== TIMM8A, Translocase of inner mitochondrial membrane 8A in Chlorocebus sabaeus ==

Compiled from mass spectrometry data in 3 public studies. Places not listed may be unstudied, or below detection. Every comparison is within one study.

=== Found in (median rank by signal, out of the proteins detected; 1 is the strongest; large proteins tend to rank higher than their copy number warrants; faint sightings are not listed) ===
- COS-7 cells — #1500 of 7900 (1 study)
- Vero E6 cells (Chlorocebus sabaeus with Severe acute respiratory syndrome coronavirus 2) — #2800 of 5200 (2 studies, 2600 to 3100)
- Vero E6 cells — #2900 of 5100 (2 studies, 2300 to 3400)